== Solanum lycopersicum HDR – ISPH protein ==

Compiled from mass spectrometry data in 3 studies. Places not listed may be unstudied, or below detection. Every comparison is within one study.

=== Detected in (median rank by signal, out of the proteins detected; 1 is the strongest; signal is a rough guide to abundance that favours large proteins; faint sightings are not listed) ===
• leaf  #350 of 2100 (1 study)
• stamen  #1000 of 2100 (1 study)

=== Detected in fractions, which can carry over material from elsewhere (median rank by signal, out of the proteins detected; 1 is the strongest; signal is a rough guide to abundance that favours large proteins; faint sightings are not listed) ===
• phloem exudate  #390 of 1900 (1 study)